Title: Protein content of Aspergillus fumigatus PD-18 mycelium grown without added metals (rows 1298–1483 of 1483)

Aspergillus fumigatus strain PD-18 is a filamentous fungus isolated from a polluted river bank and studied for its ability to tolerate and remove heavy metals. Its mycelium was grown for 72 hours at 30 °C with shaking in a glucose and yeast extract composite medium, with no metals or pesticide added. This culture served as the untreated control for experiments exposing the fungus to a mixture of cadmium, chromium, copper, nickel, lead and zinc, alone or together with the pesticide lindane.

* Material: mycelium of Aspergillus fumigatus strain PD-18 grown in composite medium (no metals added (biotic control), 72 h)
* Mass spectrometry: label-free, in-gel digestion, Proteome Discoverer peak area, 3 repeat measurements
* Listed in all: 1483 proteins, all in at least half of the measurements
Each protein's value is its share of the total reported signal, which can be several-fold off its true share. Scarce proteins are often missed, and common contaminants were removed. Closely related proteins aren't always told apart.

Gene	Accession	Protein	Share (ppm)	Detected in
BA78_5262	A0A084BWE7	Uncharacterized protein	53	3/3
AFUA_6G10700	Q4WM94	Chaperonin, putative	53	2/3
int6	B0XXL3	Eukaryotic translation initiation factor 3 subunit E	52	2/3
AFUA_1G09960	Q4WTA7	Kynurenine formamidase	52	3/3
ACLA_007640	A1CDS8	EF-hand protein	52	3/3
AFUA_1G07540	Q4WJ20	26S proteasome regulatory particle subunit Rpn8, putative	52	3/3
EURHEDRAFT_376668	A0A017SHC3	Phox-like protein	51	2/3
lacB	Q4WRD3	Probable beta-galactosidase B	51	3/3
BA78_3634	A0A084BT43	Isoflavone reductase	51	2/3
BA78_8271	A0A084BG66	Defective in cullin neddylation protein	50	3/3
yop1	Q4WTW3	Protein yop1	50	3/3
AFUA_1G07130	Q4WJ61	Dienelactone hydrolase family protein	50	3/3
AFUB_046050	B0Y0F9	Alpha,alpha-trehalose glucohydrolase TreA/Ath1	50	2/3
AFUB_031500	B0XUU8	HET-C domain protein HetC	50	2/3
AFUA_6G03260	Q4WD26	Aspartic endopeptidase (AP1), putative	50	2/3
BA78_7943	A0A084C2T0	Uncharacterized protein	49	3/3
trpC	Q6MYH9	Multifunctional tryptophan biosynthesis protein	49	3/3
culA	Q6MYJ2	Scf complex protein, putative	49	3/3
BA78_1136	A0A084BVT5	Oxidoreductase FAD binding domain protein	48	3/3
BA78_4216	A0A084C239	Prolyl tRNA synthetase	48	2/3
AKAW_01064	G7X821	Kynurenine aminotransferase	48	2/3
AFUB_068580	B0Y6Y6	Transmembrane protein 69	48	3/3
AFUA_1G15590	Q4WRP4	Succinate dehydrogenase subunit CybS, putative	47	2/3
AFUA_6G02370	Q4WCT6	ARP2/3 complex 20 kDa subunit (P20-ARC), putative	47	3/3
BA78_4206	A0A084BZD1	Enoyl CoA hydratase/isomerase	47	2/3
AFUB_080200	B0Y992	Chitinase, putative	47	2/3
AFUB_009460	B0XQC4	HMG box protein, putative	47	3/3
BA78_1620	A0A084BD28	Galactose-1-phosphate uridylyltransferase	47	3/3
AKAW_06902	G7XP37	Oxidoreductase	47	3/3
ACLA_014280	A1CB73	Oxidoreductase	47	3/3
AFUA_1G07450	Q4WJ29	Mitochondrial GTP/GDP transporter Ggc1, putative	47	3/3
AFUA_5G11760	Q4WVE1	Hydroxymethylbilane synthase, putative	46	3/3
AFUA_3G06660	Q4WWQ1	NIPSNAP family protein	46	3/3
AFUA_2G03970	Q4WHW4	DUF52 domain protein	46	2/3
AFUA_5G10520	Q4WV22	Alpha-1,2-mannosidase family protein	46	3/3
BA78_1326	A0A084BL37	D lactate dehydrogenase	46	2/3
BA78_0813	A0A084BD86	Pre mRNA splicing factor Prp8	45	2/3
BA78_1704	A0A084BZ35	Acetyl coA hydrolase Ach1	45	2/3
pelE	B0Y0L8	Probable pectin lyase E	45	2/3
ASPNIDRAFT_208917	G3YAS9	UBC core domain-containing protein	45	2/3
AFUA_4G02840	Q4WA31	NmrA-like family protein, putative	45	2/3
BA78_8478	A0A084BGG5	Uncharacterized protein	44	2/3
BA78_5778	A0A084BGQ5	Mannose-6-phosphate isomerase	44	3/3
AFUA_6G05120	Q4WDL1	Glycogen synthase kinase (Skp1), putative	43	3/3
BA78_4405	A0A084BJH8	Oxidoreductase short chain dehydrogenase/reductase	43	2/3
AFUA_2G09180	Q4X1Q1	Coatomer subunit zeta, putative	42	3/3
AFUA_6G05320	Q4WDN1	Purine nucleoside phosphorylase	42	2/3
AFUA_2G15070	Q4X013	26S proteasome regulatory subunit S5A	42	2/3
AFUB_075970	B0Y836	Glutaminase, putative	41	3/3
BA78_4685	A0A084BWR7	Cutinase	41	2/3
BA78_2296	A0A084BE94	Kynurenine aminotransferase	41	2/3
AFUA_4G14175	A4D9L7	Uncharacterized protein	41	3/3
AFUA_3G09280	Q4WXE9	Eukaryotic translation initiation factor 3 subunit K	41	2/3
phoA	Q8X176	Acid phosphatase	41	2/3
AFUB_011660	B0XQZ1	Cyclase	41	3/3
AFUA_2G05650	Q4WHE9	Cytoplasmic asparaginyl-tRNA synthetase, putative	41	2/3
AFUA_1G06030	Q4WJG7	AP-1 adaptor complex subunit gamma, putative	40	2/3
ACLA_012610	A1CAR5	SsDNA binding protein, putative	40	2/3
AFUA_2G11475	A4D9A0	BAR domain protein	40	2/3
BA78_3437	A0A084BZX2	Nuclear mRNA splicing factor	40	3/3
BA78_1880	A0A084BGG6	Nitrilase	40	2/3
AFUA_4G07030	Q4WNU9	Uncharacterized protein	40	3/3
AFUA_3G13030	Q4WYH3	T-complex protein 1 subunit gamma	39	3/3
BA78_2949	A0A084BQP6	Uncharacterized protein	39	2/3
BA78_3916	A0A084BQJ2	Isoamyl alcohol oxidase	39	3/3
AFUA_3G13140	Q4WYI3	Methyltransferase, putative	39	2/3
AFUB_093600	B0YCY2	Imidazoleglycerol-phosphate dehydratase	39	2/3
BA78_4241	A0A084BUT0	Alpha 1,3 glucan synthase	39	3/3
AFUB_044450	B0XZL4	MFS sugar transporter, putative	38	2/3
AFUA_3G13820	Q4WYP9	Glycolipid transfer protein HET-C2, putative	38	3/3
dre2	B0XPZ4	Fe-S cluster assembly protein dre2	38	3/3
BA78_5517	A0A084C2I0	Gamma glutamyl phosphate reductase	38	3/3
BA78_7072	A0A084BRG5	Clathrin light chain	38	2/3
myoA	B0Y9Q4	Myosin-1	38	2/3
BA78_1788	A0A084BIQ8	Eukaryotic translation initiation factor 3 subunit M	38	3/3
AFUA_1G05290	Q4WJP2	Endo-1,3(4)-beta-glucanase, putative	38	2/3
AFUA_2G17430	Q4WZC5	Oxidoreductase 2-nitropropane dioxygenase family, putative	38	2/3
AFUB_011840	B0XR09	DUF255 domain protein	37	2/3
BA78_0359	A0A084BEE4	Guanine deaminase	37	3/3
BA78_0748	A0A084BDJ6	Mitochondrial intermembrane space protein Mia40	36	2/3
AFUB_050770	B0Y2A5	NAD dependent epimerase/dehydratase family protein	36	2/3
An02g03270	A2QCE3	Methylenetetrahydrofolate reductase	36	3/3
BA78_4447	A0A084BX35	Methylenetetrahydrofolate reductase	36	3/3
AFUA_2G13680	Q4X0F2	Calcium/calmodulin-dependent protein kinase, putative	36	3/3
AFUB_097339	B0YDZ8	Uncharacterized protein	35	2/3
AFUA_4G11840	Q4WQ76	Glyoxylate reductase	35	3/3
BA78_0348	A0A084BEF9	UV damaged DNA binding protein	35	2/3
AFUA_1G06790	Q4WJ92	Importin beta-3 subunit, putative	35	3/3
AFUA_6G13390	Q4WLI7	FAD dependent oxidoreductase, putative	34	2/3
AFUB_092360	B0YBC9	FAD dependent oxidoreductase domain-containing protein	34	3/3
AFUB_057160	B0Y4B4	Cysteinyl-tRNA synthetase	34	3/3
AFUB_049120	B0Y193	Uncharacterized protein	34	2/3
AFUB_025430	B0XS00	Mitochondrial genome maintenance protein Mgm101, putative	34	2/3
BA78_6676	A0A084C1W9	Importin beta 5 subunit	34	3/3
AFUA_1G11770	Q4WSS7	COPII-coated vesicle protein SurF4/Erv29, putative	33	2/3
AFUA_2G11330	Q4X137	V-type proton ATPase subunit F	33	2/3
AFUB_065580	B0Y641	26S proteasome regulatory subunit Rpn2, putative	33	3/3
AFUA_4G10610	Q4WPV7	Stress responsive A/B barrel domain protein	33	2/3
AFUA_2G06230	Q4WH91	Imidazole glycerol phosphate synthase subunit hisF	32	2/3
AFUB_060350	B0Y1H5	Dihydroxyacetone kinase (DakA), putative	32	2/3
AFUB_031700	B0XUW8	T-complex protein 1 subunit alpha	32	2/3
BA78_4776	A0A084C1V8	Uncharacterized protein	32	2/3
AFUB_089920	B0YCE7	Alcohol dehydrogenase, putative	32	2/3
BA78_3760	A0A084C1Y6	Isocitrate dehydrogenase LysB	32	2/3
AFUA_4G14100	Q4WQV0	Glutathione S-transferase, putative	32	2/3
BA78_5494	A0A084BRD5	T complex protein 1 theta subunit	32	2/3
vps27	Q0CJV3	Vacuolar protein sorting-associated protein 27	31	2/3
BA78_1570	A0A084BD24	Very-long-chain 3-oxoacyl-CoA reductase	31	2/3
ACLA_046540	A1CH33	KH domain protein	31	2/3
BA78_0890	A0A084BEV9	Uncharacterized protein	31	2/3
AFUA_2G11020	Q4X168	Triosephosphate isomerase	31	2/3
AFUB_064750	B0Y5V9	ATP dependent RNA helicase (Dbp1), putative	30	2/3
BA78_3413	A0A084BHF2	Annexin	30	3/3
AFUA_2G02560	Q4WIA2	Coatomer subunit gamma	30	3/3
BA78_6625	A0A084BIC5	RNA binding effector protein Scp160	29	3/3
AFUA_6G05080	Q4WDK7	ABC transporter, putative	29	2/3
ATEG_09990	Q0C8J4	Peptide hydrolase	29	2/3
AFUA_2G10420	Q4X1C8	Branched-chain-amino-acid aminotransferase	29	2/3
BA78_2539	A0A084C0Z2	Pseudouridylate synthase	29	2/3
hppD	Q4WHU1	4-hydroxyphenylpyruvate dioxygenase	29	2/3
Ao3042_03644	I8TZI7	Lactam utilization protein lamB	28	2/3
BA78_6504	A0A084C2U6	Protein phosphatase 2a 65kd regulatory sububit	28	2/3
BA78_4001	A0A084BIZ8	Beta mannosidase A	28	2/3
BA78_2708	A0A084BPM9	Oxysterol binding protein Osh5	28	2/3
AFUB_048080	B0XXE8	Phosphoketolase, putative	28	2/3
BA78_4771	A0A084C1K3	Uncharacterized protein	28	2/3
AFUB_027020	B0XSF6	3-isopropylmalate dehydratase	28	2/3
AFUB_058560	B0Y0U4	Pyridoxamine 5'-phosphate oxidase Alr4036 family FMN-binding domain-containing protein	27	2/3
BA78_3856	A0A084BIL9	Uncharacterized protein	27	2/3
BA78_7316	A0A084BW09	Uncharacterized protein	27	2/3
AFUB_060840	B0Y1U1	Chorismate mutase	27	2/3
BA78_4763	A0A084BQD0	Carboxylic ester hydrolase	27	2/3
sec11	Q4WYF4	Signal peptidase complex catalytic subunit sec11	26	2/3
Ao3042_11559	I8AD93	Uroporphyrinogen decarboxylase	26	2/3
mcsA	B0YD89	2-methylcitrate synthase, mitochondrial	26	2/3
AFUB_024860	B0XRU4	Thiamine biosynthetic bifunctional enzyme, putative	25	3/3
AFUA_6G00750	Q4W928	Pyruvate decarboxylase, putative	24	2/3
BA78_2027	A0A084BYX2	Indoleamine 2,3 dioxygenase	24	2/3
spfA	Q4WYP6	Endoplasmic reticulum transmembrane helix translocase spfA	23	2/3
BA78_4348	A0A084BP09	NADH:flavin oxidoreductase/NADH oxidase	23	2/3
AFUB_025980	B0XS54	NAD(P)-binding domain-containing protein	23	3/3
AFUA_1G15000	Q4WRV1	2-isopropylmalate synthase	23	2/3
BA78_0975	A0A084BEQ4		23	2/3
BA78_8011	A0A084BZX1	Arsenate reductase Arc2	23	2/3
AFUA_3G11370	Q4WY09	Mitochondrial large ribosomal subunit L49, putative	23	2/3
AFUA_4G04550	Q4W9L0	Xanthine-guanine phosphoribosyl transferase Xpt1, putative	23	2/3
BA78_0675	A0A084BLV8	Pyruvate dehydrogenase complex component Pdx1	22	2/3
AYG1	B6VIY8	Pigment biosynthesis protein yellowish-green 1	22	2/3
BA78_5855	A0A084BHP6	Uncharacterized protein	22	2/3
AFUB_038840	B0XXW9	Acetolactate synthase	22	3/3
BA78_3998	A0A084BIZ1	Aldo keto reductase AKR	22	2/3
BA78_0404	A0A084BLC7	Misfolded glycoproteins degradation protein Yos9	22	3/3
AFUB_080920	B0Y9G2	DUF1688 domain-containing protein	22	2/3
BA78_0940	A0A084BEZ1	Pitrilysinmetalloprotease Cym1	22	2/3
BA78_1133	A0A084BXT3	Aconitate hydratase mitochondrial	21	2/3
AFUA_5G07360	Q4WU66	Amine oxidase	21	2/3
BA78_2017	A0A084BSX1	Uncharacterized protein	21	2/3
BA78_4031	A0A084C1V0	Transcription elongation complex subunit Cdc68	21	2/3
AFUA_8G03905	A4DA35	Vacuolar sorting protein Vps3844 C-terminal domain-containing protein	20	2/3
AFUB_096560	B0YDR9	Phytanoyl-CoA dioxygenase	20	2/3
ACLA_027460	A1CQV3	Dienelactone hydrolase family protein	20	2/3
EURHEDRAFT_462317	A0A017S6L7	E3 ubiquitin-protein ligase	20	2/3
hulA	B0XQ72	Probable E3 ubiquitin-protein ligase hulA	20	2/3
BA78_0174	A0A084BHX4	Vanillin dehydrogenase	20	2/3
ACLA_055500	A1C9H8	Mitochondrial cytochrome b2, putative	19	2/3
AFUA_3G07820	Q4WX10	Proteasome regulatory particle subunit Rpt1, putative	19	2/3
BA78_1398	A0A084BH92	Peroxisomal D3,D2 enoyl CoA isomerase	18	2/3
AFUA_1G07520	Q4WJ22	Dimeric dihydrodiol dehydrogenase, putative	18	2/3
AFUA_6G06840	Q4WNC5	Ribosomal protein YMR-31	18	2/3
AFUA_5G06710	Q4WU02	DUF89 domain protein	18	2/3
AFUA_5G11540	Q4WVB8	37S ribosomal protein S5	18	2/3
BA78_6749	A0A084BDU0	Methylenetetrahydrofolate reductase	15	2/3
AFUA_1G16600	Q4WRE3	Ribonuclease T2, putative	15	2/3
bioDA	E6PBP9	Bifunctional dethiobiotin synthetase/adenosylmethionine-8-amino-7-oxononanoate aminotransferase	14	2/3
BA78_4612	A0A084BFA0	Mitochondrial inner membrane translocase subunit TIM44	14	2/3
BA78_1346	A0A084BHD3	Mannosyl oligosaccharide glucosidase	14	2/3
BA78_1947	A0A084BK12	60S acidic ribosomal protein P0	14	2/3
BA78_2704	A0A084BSS2	Alpha 1,2 mannosyltransferase Kre5	13	2/3
AFUA_4G09240	Q4WPH1	F-box domain-containing protein	13	2/3
AFUA_6G14280	Q4WLA0	Flavin-binding monooxygenase-like protein	12	2/3
BA78_5825	A0A084BHN5	Uncharacterized protein	12	2/3
AFUB_040440	B0XYC7	C1 tetrahydrofolate synthase, putative	10	2/3
ACLA_036950	A1CK16	Threonine synthase	9	2/3
AFUB_052080	B0Y2V2	Glutamyl-tRNA synthetase	8.4	2/3
BA78_6540	A0A084BPH4	Alanine racemase	8	2/3
BA78_3303	A0A084BJY1	Uncharacterized protein	6.5	2/3